## Protein content of paw skin from 4-week-old male C57BL/6J mice [1-369 of 7387]

Plantar paw skin was punched from the paws of adolescent male C57BL/6J mice, and the dermis and epidermis were dissected away from the underlying tendon and muscle before whole-tissue lysis. Mouse paw skin is glabrous (hairless), with a thick epidermis similar to human palms and soles. Proteins were measured by label-free data-independent acquisition on a timsTOF instrument.

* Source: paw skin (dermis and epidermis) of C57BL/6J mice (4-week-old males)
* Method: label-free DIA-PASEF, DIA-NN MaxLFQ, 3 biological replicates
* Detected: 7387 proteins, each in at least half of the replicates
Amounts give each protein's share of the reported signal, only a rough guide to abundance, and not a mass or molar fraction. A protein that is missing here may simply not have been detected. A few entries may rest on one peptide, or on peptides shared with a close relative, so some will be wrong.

Keratin, type I cytoskeletal 10 (Krt10): 12000 ppm; Keratin, type II cytoskeletal 1 (Krt1/Krt2/Krt4/…): 12000 ppm; Histone H2A type 2-B (H2ac21): 9700 ppm; Histone H2B type 1-K (H2bc12/H2bc14/H2bc21/…): 9200 ppm; Collagen alpha-2(I) chain (Col1a2): 8900 ppm; Keratin, type I cytoskeletal 24 (Krt24): 8900 ppm; Keratin, type II cytoskeletal 2 epidermal (Krt2/Krt4/Krt5/…): 8900 ppm; Histone H2A type 1-G (H2ac11/H2ac12/H2ac13/…): 8300 ppm; Histone H4 (H4c1): 8200 ppm; Keratin, type II cytoskeletal 5 (Krt5): 8100 ppm; Actin, alpha skeletal muscle (Acta1/Acta2/Actb/…): 7200 ppm; Peptidyl-prolyl cis-trans isomerase A (Ppia): 7200 ppm; Keratin, type I cytoskeletal 14 (Krt14/Krt16): 7200 ppm; Histone H1.2 (H1-2/H1-3): 7200 ppm; Actin, cytoplasmic 1 (Actb/Actg1): 6800 ppm; Collagen alpha-1(I) chain (Col1a1): 6500 ppm; Galectin-7 (Lgals7): 6500 ppm; Albumin (Alb): 6200 ppm; Vimentin (Vim): 6200 ppm; Keratin, type I cytoskeletal 9 (Krt9): 6000 ppm; Histone H1.4 (H1-4): 5900 ppm; Histone H1.5 (H1-5): 5100 ppm; Fatty acid-binding protein 5 (Fabp5): 5000 ppm; Epiplakin (Eppk1): 5000 ppm; 14-3-3 protein zeta/delta (Ywhaz): 5000 ppm; Glyceraldehyde-3-phosphate dehydrogenase (Gapdh): 4900 ppm.
Keratin, type I cytoskeletal 13 (Krt13/Krt14/Krt15/…): 4700 ppm; Desmoglein-1-alpha (Dsg1a/Dsg1b): 4700 ppm; Elongation factor 1-alpha 1 (Eef1a1/Eef1a2): 4700 ppm; Histone H3.2 (H3c2): 4500 ppm; Keratin, type II cuticular Hb1 (Krt81/Krt82/Krt86/…): 4400 ppm; Desmoplakin (Dsp): 4400 ppm; Pyruvate kinase PKM (Pkm): 4300 ppm; Desmocollin-1 (Dsc1): 4300 ppm; Keratin, type I cytoskeletal 12 (Krt12/Krt24): 4200 ppm; Annexin A2 (Anxa2): 4200 ppm; Ubiquitin-ribosomal protein eS31 fusion protein (Rps27a): 4200 ppm; Desmin (Des/Ina/Nefh/…): 4200 ppm; Tubulin alpha-1C chain (Tuba1c/Tuba4a/Tuba8): 4000 ppm; 14-3-3 protein sigma (Sfn): 4000 ppm; L-lactate dehydrogenase A chain (Ldha): 3900 ppm; Lumican (Lum): 3900 ppm; Prelamin-A/C (Lmna): 3700 ppm; SH3 domain-containing protein 21 (Sh3d21): 3700 ppm; Corneodesmosin (Cdsn): 3600 ppm; Peripherin (Prph/Vim): 3500 ppm; Alpha-enolase (Eno1/Eno2/Eno3): 3500 ppm; Pyruvate kinase PKLR (Pklr/Pkm): 3400 ppm; Heat shock 70 kDa protein 1B (Hspa1b/Hspa1l/Hspa2/…): 3400 ppm; Elongation factor 2 (Eef2/Eftud2): 3300 ppm; Plakophilin-1 (Pkp1): 3200 ppm; Thioredoxin (Txn): 3100 ppm.
Histone H1.1 (H1-1/H1-2/H1-3/…): 3000 ppm; Decorin (Dcn): 3000 ppm; Alpha-1-antitrypsin 1-1 (Serpina1a/Serpina1b/Serpina1c/…): 3000 ppm; Keratin, type I cuticular Ha1 (Krt31/Krt33a/Krt33b/…): 2900 ppm; Tubulin beta-2A chain (Tubb2a/Tubb2b/Tubb3/…): 2800 ppm; Hornerin (Hrnr): 2700 ppm; Serpin B5 (Serpinb5): 2700 ppm; Calmodulin-4 (Calm4): 2700 ppm; Apolipoprotein A-I (Apoa1): 2700 ppm; Peroxiredoxin-1 (Prdx1): 2600 ppm; Fructose-bisphosphate aldolase A (Aldoa): 2600 ppm; Large ribosomal subunit protein uL23 (Rpl23a): 2600 ppm; Junction plakoglobin (Jup): 2600 ppm; Destrin (Dstn): 2600 ppm; Tubulin alpha-4A chain (Tuba4a): 2500 ppm; Calmodulin-like protein 3 (Calml3): 2500 ppm; Chromobox protein homolog 8 (Cbx8): 2500 ppm; Annexin A1 (Anxa1): 2400 ppm; Heat shock protein HSP 90-beta (Hsp90ab1): 2400 ppm; Ras-related protein Rab-15 (Rab15): 2400 ppm; Heat shock protein beta-1 (Hspb1): 2400 ppm; Collagen alpha-1(VI) chain (Col6a1): 2300 ppm; Myelin protein P0 (Mpz): 2300 ppm; Tripartite motif-containing protein 29 (Trim29): 2300 ppm; Cofilin-1 (Cfl1/Cfl2): 2200 ppm; Heat shock cognate 71 kDa protein (Hspa8): 2200 ppm.
ADP/ATP translocase 1 (Slc25a4/Slc25a5): 2200 ppm; Hemoglobin subunit alpha (Hba): 2200 ppm; Annexin A5 (Anxa5): 2200 ppm; Large ribosomal subunit protein eL19 (Rpl19): 2100 ppm; Small ribosomal subunit protein eS25 (Rps25): 2000 ppm; Small ribosomal subunit protein uS3 (Rps3): 2000 ppm; ADP/ATP translocase 2 (Slc25a5): 2000 ppm; Protein-glutamine gamma-glutamyltransferase E (Tgm3): 2000 ppm; Small ribosomal subunit protein uS4 (Rps9): 2000 ppm; Tubulin beta-4B chain (Tubb4b): 2000 ppm; Tubulin beta-4A chain (Tubb4a/Tubb4b): 2000 ppm; Peroxiredoxin-4 (Prdx4): 2000 ppm; Histone H1.3 (H1-3): 1900 ppm; ATP synthase F(1) complex catalytic subunit beta, mitochondrial (Atp5f1b): 1900 ppm; Keratin, type I cytoskeletal 15 (Krt15): 1900 ppm; Large ribosomal subunit protein eL6 (Rpl6): 1800 ppm; Fatty acid-binding protein, adipocyte (Fabp4): 1800 ppm; Small ribosomal subunit protein eS6 (Rps6): 1800 ppm; Profilin-1 (Pfn1): 1800 ppm; Small ribosomal subunit protein RACK1 (Rack1): 1800 ppm; Large ribosomal subunit protein eL13 (Rpl13): 1800 ppm; Tubulin beta-3 chain (Tubb3/Tubb4a/Tubb4b/…): 1800 ppm; Large ribosomal subunit protein uL4 (Rpl4): 1800 ppm; Large ribosomal subunit protein eL31 (Rpl31): 1800 ppm; Prothymosin alpha (Ptma): 1800 ppm; Heat shock protein HSP 90-alpha (Hsp90aa1/Hsp90ab1): 1700 ppm.
Malate dehydrogenase, cytoplasmic (Mdh1): 1700 ppm; Collagen alpha-2(VI) chain (Col6a2): 1700 ppm; Small ribosomal subunit protein eS8 (Rps8): 1700 ppm; Suprabasin (Sbsn): 1700 ppm; ADP-ribosylation factor 2 (Arf2): 1700 ppm; Large ribosomal subunit protein uL15 (Rpl27a): 1600 ppm; Actin, cytoplasmic 2 (Actg1): 1600 ppm; ATP synthase F(1) complex subunit alpha, mitochondrial (Atp5f1a): 1600 ppm; Asporin (Aspn): 1600 ppm; Small ribosomal subunit protein uS11 (Rps14): 1600 ppm; Keratin, type II cytoskeletal 6A (Krt6a/Krt6b): 1600 ppm; Dermatopontin (Dpt): 1600 ppm; Tubulin beta-5 chain (Tubb5): 1600 ppm; Carbonic anhydrase 3 (Ca3): 1600 ppm; Phosphoglycerate mutase 1 (Pgam1): 1600 ppm; Collagen alpha-1(V) chain (Col5a1): 1600 ppm; Small ribosomal subunit protein uS13 (Rps18): 1600 ppm; Lymphocyte antigen 6D (Ly6d): 1500 ppm; Heterogeneous nuclear ribonucleoproteins A2/B1 (Hnrnpa2b1): 1500 ppm; Keratin, type I cuticular Ha3-I (Krt33a/Krt34): 1500 ppm; Phosphoglycerate kinase 1 (Pgk1): 1500 ppm; Annexin A8 (Anxa8): 1500 ppm; Serotransferrin (Tf): 1500 ppm; Small ribosomal subunit protein uS5 (Rps2): 1500 ppm; Large ribosomal subunit protein uL29 (Rpl35): 1500 ppm; Serpin B12 (Serpinb12): 1500 ppm.
Nucleoside diphosphate kinase A (Nme1/Nme2): 1400 ppm; Large ribosomal subunit protein P2 (Rplp2): 1400 ppm; Large ribosomal subunit protein eL15 (Rpl15): 1400 ppm; Small ribosomal subunit protein eS1 (Rps3a): 1400 ppm; Filaggrin (Flg): 1400 ppm; Gelsolin (Gsn): 1400 ppm; Large ribosomal subunit protein eL18 (Rpl18): 1400 ppm; Myelin basic protein (Mbp): 1400 ppm; Large ribosomal subunit protein uL30 (Rpl7): 1400 ppm; Protein disulfide-isomerase A3 (Pdia3): 1400 ppm; Heat shock-related 70 kDa protein 2 (Hspa2/Hspa8): 1400 ppm; Large ribosomal subunit protein uL1 (Rpl10a): 1300 ppm; Acyl-coenzyme A thioesterase THEM5 (Them5): 1300 ppm; Keratin, type II cytoskeletal 79 (Krt79): 1300 ppm; Large ribosomal subunit protein eL22 (Rpl22): 1300 ppm; Large ribosomal subunit protein uL24 (Rpl26): 1300 ppm; Heat shock 70 kDa protein 1-like (Hspa1l/Hspa2/Hspa5/…): 1300 ppm; Plastin-2 (Lcp1/Pls3): 1300 ppm; Small ribosomal subunit protein uS17 (Rps11): 1300 ppm; Heat shock protein 75 kDa, mitochondrial (Trap1): 1200 ppm; Protein disulfide-isomerase (P4hb): 1200 ppm; Heterogeneous nuclear ribonucleoprotein A3 (Hnrnpa3): 1200 ppm; Galectin-3 (Lgals3): 1200 ppm; Biglycan (Bgn): 1200 ppm; Caveolae-associated protein 1 (Cavin1): 1200 ppm; Peptidyl-prolyl cis-trans isomerase B (Ppib): 1200 ppm.
Tubulin beta-1 chain (Tubb1/Tubb2a/Tubb2b/…): 1200 ppm; Ras-related protein Rab-10 (Rab10/Rab13/Rab15/…): 1200 ppm; Retroviral-like aspartic protease 1 (Asprv1): 1200 ppm; Sodium/potassium-transporting ATPase subunit alpha-1 (Atp1a1): 1200 ppm; Transforming protein RhoA (Rhoa/Rhoc): 1200 ppm; Myosin light polypeptide 6 (Myl6/Myl6b): 1200 ppm; Transketolase (Tkt): 1200 ppm; Alpha-actinin-4 (Actn4): 1100 ppm; Collagen alpha-1(III) chain (Col3a1): 1100 ppm; Solute carrier family 25 member 3 (Slc25a3): 1100 ppm; Large ribosomal subunit protein eL14 (Rpl14): 1100 ppm; GTP-binding nuclear protein Ran (Ran): 1100 ppm; Elongation factor 1-gamma (Eef1g): 1100 ppm; Large ribosomal subunit protein uL2 (Rpl8): 1100 ppm; Large ribosomal subunit protein uL6 (Rpl9): 1100 ppm; Glucose-6-phosphate isomerase (Gpi): 1100 ppm; Large ribosomal subunit protein eL34 (Rpl34): 1100 ppm; Small ribosomal subunit protein uS15 (Rps13): 1100 ppm; Large ribosomal subunit protein eL27 (Rpl27): 1100 ppm; Ras-related C3 botulinum toxin substrate 1 (Rac1/Rac2/Rac3): 1100 ppm; Cathepsin D (Ctsd): 1100 ppm; Serine protease inhibitor A3C (Serpina3c/Serpina3f/Serpina3k/…): 1100 ppm; Beta-actin-like protein 2 (Actbl2): 1100 ppm; Serine protease inhibitor A3K (Serpina3k): 1100 ppm; Small ribosomal subunit protein eS7 (Rps7): 1100 ppm; Keratin, type I cuticular Ha4 (Krt34): 1100 ppm.
Endoplasmic reticulum chaperone BiP (Hspa5): 1100 ppm; Mimecan (Ogn): 1000 ppm; Filamin-A (Flna): 1000 ppm; Parathymosin (Ptms): 1000 ppm; F-actin-capping protein subunit beta (Capzb): 1000 ppm; Large ribosomal subunit protein uL13 (Rpl13a): 1000 ppm; Myosin regulatory light chain 12B (Myl12b/Myl9): 1000 ppm; Ribonuclease inhibitor (Rnh1): 1000 ppm; Small ribosomal subunit protein uS9 (Rps16): 1000 ppm; Peroxiredoxin-2 (Prdx2): 1000 ppm; Small ribosomal subunit protein uS2 (Rpsa): 990 ppm; Small ribosomal subunit protein eS26 (Rps26): 990 ppm; D-3-phosphoglycerate dehydrogenase (Phgdh): 990 ppm; Malate dehydrogenase, mitochondrial (Mdh2): 980 ppm; Fibromodulin (Fmod): 980 ppm; Alpha-actinin-1 (Actn1/Actn4): 980 ppm; Protein POF1B (Pof1b): 980 ppm; RNA-binding protein 3 (Rbm3): 980 ppm; Heterogeneous nuclear ribonucleoprotein U (Hnrnpu): 960 ppm; Nucleolin (Ncl): 950 ppm; Small ribosomal subunit protein eS4 (Rps4x): 950 ppm; Superoxide dismutase [Cu-Zn] (Sod1): 940 ppm; Mast cell protease 4 (Mcpt4): 940 ppm; Glutathione S-transferase omega-1 (Gsto1): 940 ppm; Periostin (Postn): 930 ppm; Catenin beta-1 (Ctnnb1/Jup): 910 ppm.
Fibrillin-1 (Fbn1): 910 ppm; Large ribosomal subunit protein eL33 (Rpl35a): 900 ppm; Large ribosomal subunit protein eL30 (Rpl30): 900 ppm; Large ribosomal subunit protein eL8 (Rpl7a): 900 ppm; Eukaryotic initiation factor 4A-I (Eif4a1): 900 ppm; Proliferation-associated protein 2G4 (Pa2g4): 890 ppm; Ezrin (Ezr/Msn/Rdx): 890 ppm; Rho GDP-dissociation inhibitor 1 (Arhgdia): 890 ppm; Keratin, type I cuticular Ha3-II (Krt33b/Krt34): 880 ppm; Citrate synthase, mitochondrial (Cs): 880 ppm; Large ribosomal subunit protein uL10 (Rplp0): 870 ppm; Dermokine (Dmkn): 870 ppm; Protein S100-A4 (S100a4): 850 ppm; Transitional endoplasmic reticulum ATPase (Vcp): 850 ppm; Peroxiredoxin-6 (Prdx6): 850 ppm; Small ribosomal subunit protein uS8 (Rps15a): 840 ppm; Phosphatidylethanolamine-binding protein 1 (Pebp1): 840 ppm; 14-3-3 protein epsilon (Ywhae): 840 ppm; Rab GDP dissociation inhibitor alpha (Gdi1/Gdi2): 840 ppm; Large ribosomal subunit protein uL22 (Rpl17): 830 ppm; Histone H2A.Z (H2az1/H2az2): 830 ppm; Acidic leucine-rich nuclear phosphoprotein 32 family member A (Anp32a/Anp32b): 820 ppm; Putative ATP-dependent RNA helicase Pl10 (D1Pas1/Ddx3x/Ddx3y): 810 ppm; Cochlin (Coch): 810 ppm; NADH-cytochrome b5 reductase 3 (Cyb5r3): 800 ppm; Prolargin (Prelp): 790 ppm.
Small ribosomal subunit protein eS19 (Rps19): 790 ppm; High mobility group protein B2 (Hmgb2): 790 ppm; Glutamate dehydrogenase 1, mitochondrial (Glud1): 780 ppm; Creatine kinase U-type, mitochondrial (Ckmt1): 780 ppm; Keratin, type II cytoskeletal 1b (Krt77): 780 ppm; 14-3-3 protein gamma (Ywhag): 780 ppm; Small ribosomal subunit protein uS10 (Rps20): 780 ppm; Large ribosomal subunit protein uL5 (Rpl11): 780 ppm; Transthyretin (Ttr): 780 ppm; Small ribosomal subunit protein eS24 (Rps24): 770 ppm; Insulin-degrading enzyme (Ide): 760 ppm; Large ribosomal subunit protein uL14 (Rpl23): 760 ppm; Heterogeneous nuclear ribonucleoprotein A1 (Hnrnpa1): 760 ppm; Clathrin heavy chain 1 (Cltc): 760 ppm; Ras-related protein Rab-11B (Rab11b): 750 ppm; Synaptic vesicle membrane protein VAT-1 homolog (Vat1): 730 ppm; Calmodulin-1 (Calm1/Calm2/Calm3): 730 ppm; Eukaryotic translation initiation factor 5A-1 (Eif5a): 730 ppm; Macrophage-capping protein (Capg): 720 ppm; Guanine nucleotide-binding protein G(I)/G(S)/G(T) subunit beta-1 (Gnb1/Gnb2/Gnb4): 720 ppm; Tropomyosin alpha-1 chain (Tpm1/Tpm2/Tpm3): 720 ppm; Probable ATP-dependent RNA helicase DDX17 (Ddx17/Ddx5): 720 ppm; Heterogeneous nuclear ribonucleoprotein A/B (Hnrnpab): 720 ppm; Desmocollin-3 (Dsc3): 710 ppm; Rab1A: 700 ppm; Plectin (Plec): 700 ppm.
Heterogeneous nuclear ribonucleoprotein K (Hnrnpk): 700 ppm; Serine/arginine-rich splicing factor 4 (Srsf4/Srsf5/Srsf6): 700 ppm; Large ribosomal subunit protein eL24 (Rpl24): 700 ppm; Acylcarnitine hydrolase (Ces2c/Ces2e): 690 ppm; Alpha-1-antitrypsin 1-4 (Serpina1d): 690 ppm; Calreticulin (Calr): 690 ppm; Myosin-9 (Myh9): 690 ppm; Actin-related protein 2 (Actr2): 690 ppm; Hemopexin (Hpx): 690 ppm; Large ribosomal subunit protein uL18 (Rpl5): 680 ppm; Creatine kinase B-type (Ckb): 680 ppm; Ras-related protein Rab-1B (Rab1b): 680 ppm; Keratin, type II cytoskeletal 71 (Krt71/Krt87): 680 ppm; Large ribosomal subunit protein eL28 (Rpl28): 680 ppm; Keratin, type I cytoskeletal 16 (Krt16): 680 ppm; Proteasome subunit alpha type-7 (Psma7): 670 ppm; Ras-related protein Rab-5A (Rab5a/Rab5b/Rab5c): 660 ppm; Serpin B6 (Serpinb6): 660 ppm; Histone H1.0 (H1-0): 660 ppm; Small ribosomal subunit protein eS10 (Rps10): 660 ppm; Non-POU domain-containing octamer-binding protein (Nono/Sfpq): 650 ppm; Large ribosomal subunit protein eL32 (Rpl32): 650 ppm; EH domain-containing protein 2 (Ehd2): 640 ppm; Keratin, type II cuticular Hb5 (Krt85/Krt87): 640 ppm; Coagulation factor XIII A chain (F13a1): 640 ppm; 3-ketoacyl-CoA thiolase, mitochondrial (Acaa2): 640 ppm.
Aldehyde dehydrogenase, mitochondrial (Aldh2): 640 ppm; Major urinary protein 17 (Mup17/Mup2): 640 ppm; Plastin-3 (Pls3): 640 ppm; Endoplasmin (Hsp90b1): 630 ppm; Protein S100-A6 (S100a6): 630 ppm; Moesin (Msn): 630 ppm; Aldehyde dehydrogenase, dimeric NADP-preferring (Aldh3a1): 630 ppm; Serpin H1 (Serpinh1): 630 ppm; Rab GDP dissociation inhibitor beta (Gdi2): 620 ppm; Small ribosomal subunit protein uS7 (Rps5): 620 ppm; Glutathione S-transferase Mu 1 (Gstm1): 620 ppm; Myosin-10 (Myh10/Myh11/Myh14/…): 610 ppm; Aspartate aminotransferase, mitochondrial (Got2): 610 ppm; Arachidonate 12-lipoxygenase, 12R-type (Alox12b): 600 ppm; Chloride intracellular channel protein 1 (Clic1): 600 ppm; 14-3-3 protein beta/alpha (Ywhab): 600 ppm; Tropomyosin alpha-3 chain (Tpm3): 600 ppm; Desmoglein-1-beta (Dsg1b/Dsg1c): 600 ppm; Triosephosphate isomerase (Tpi1): 600 ppm; RNA-binding protein FUS (Fus): 590 ppm; Small ribosomal subunit protein eS12 (Rps12): 590 ppm; Large ribosomal subunit protein uL3 (Rpl3): 590 ppm; Peroxiredoxin-5, mitochondrial (Prdx5): 590 ppm; Very-long-chain enoyl-CoA reductase (Tecr): 590 ppm; Non-selective voltage-gated ion channel VDAC1 (Vdac1): 580 ppm; Echinoderm microtubule-associated protein-like 6 (Eml6): 580 ppm.
Nucleophosmin (Npm1): 580 ppm; Ubiquitin-like modifier-activating enzyme 1 (Uba1): 580 ppm; Ubiquitin-conjugating enzyme E2 D2 (Ube2d2/Ube2d3): 580 ppm; High mobility group protein B1 (Hmgb1): 580 ppm; Adenosine 5'-monophosphoramidase HINT1 (Hint1): 580 ppm; Spectrin alpha chain, non-erythrocytic 1 (Sptan1): 580 ppm; Small ribosomal subunit protein eS28 (Rps28): 570 ppm; Keratin, type I cytoskeletal 17 (Krt17): 570 ppm; Vacuolar protein sorting-associated protein 16 homolog (Vps16): 570 ppm; Transaldolase (Taldo1): 560 ppm; Small ribosomal subunit protein eS21 (Rps21): 560 ppm; Ribonuclease 2B (Rnase2b): 560 ppm; Actin-related protein 2/3 complex subunit 4 (Arpc4): 560 ppm; Tropomyosin alpha-4 chain (Tpm4): 560 ppm; Large ribosomal subunit protein P1 (Rplp1): 560 ppm; Fatty acid synthase (Fasn): 550 ppm; Transmembrane protein 43 (Tmem43): 550 ppm; T-complex protein 1 subunit theta (Cct8): 550 ppm; WD repeat-containing protein 1 (Wdr1): 550 ppm; Large ribosomal subunit protein uL16 (Rpl10): 550 ppm; SERPINE1 mRNA-binding protein 1 (Serbp1): 540 ppm; Eukaryotic translation initiation factor 6 (Eif6): 540 ppm; Elongation factor 1-delta (Eef1d): 540 ppm; Protein-glutamine gamma-glutamyltransferase K (Tgm1): 540 ppm; Proteasome subunit alpha type-1 (Psma1): 540 ppm; Probable ATP-dependent RNA helicase DDX5 (Ddx5): 530 ppm.
Protein SET (Set): 530 ppm; Aldo-keto reductase family 1 member A1 (Akr1a1): 530 ppm; Cytochrome c oxidase subunit 2 (Mtco2): 530 ppm; Serpin A12 (Serpina12): 530 ppm; Transforming growth factor-beta-induced protein ig-h3 (Tgfbi): 530 ppm; Hydroxyacyl-coenzyme A dehydrogenase, mitochondrial (Hadh): 530 ppm; Parkinson disease protein 7 homolog (Park7): 530 ppm; Myosin-11 (Myh11/Myh9): 520 ppm; Alpha-1-antitrypsin 1-2 (Serpina1b): 520 ppm; Galectin-1 (Lgals1): 520 ppm; Large ribosomal subunit protein uL11 (Rpl12): 520 ppm; Plakophilin-3 (Pkp3): 520 ppm; Heterogeneous nuclear ribonucleoprotein F (Hnrnpf/Hnrnph1/Hnrnph2): 510 ppm; Serine/arginine-rich splicing factor 1 (Srsf1): 510 ppm; Carboxylesterase 1C (Ces1c/Ces1d): 510 ppm; Caveolin-1 (Cav1): 510 ppm; Heterogeneous nuclear ribonucleoprotein D0 (Hnrnpd): 510 ppm; Heterogeneous nuclear ribonucleoproteins C1/C2 (Hnrnpc): 500 ppm; Periplakin (Ppl): 500 ppm; ATP-dependent 6-phosphofructokinase, liver type (Pfkl/Pfkm/Pfkp): 500 ppm; Fibulin-5 (Fbln5): 490 ppm; Annexin A7 (Anxa7): 480 ppm; T-complex protein 1 subunit delta (Cct4): 480 ppm; Trifunctional enzyme subunit beta, mitochondrial (Hadhb): 470 ppm; Hypoxanthine-guanine phosphoribosyltransferase (Hprt1): 470 ppm; Coatomer subunit beta' (Copb2): 470 ppm.
Translationally-controlled tumor protein (Tpt1): 470 ppm; Cysteine-rich protein 1 (Crip1): 470 ppm; Cytosolic non-specific dipeptidase (Cndp2): 470 ppm; Keratin, type II cytoskeletal 8 (Krt8): 460 ppm; Proteolipid protein 2 (Plp2): 460 ppm.

Epidermal structural proteins dominate the top of the list: keratins 1, 10, 5 and 14, the palmoplantar keratin 9, galectin-7, and desmosome and cornified-envelope components such as desmoglein-1, desmocollin-1, desmoplakin and corneodesmosin. Dermal type I collagen and lumican are also prominent. Albumin ranks high because the tissue contains blood.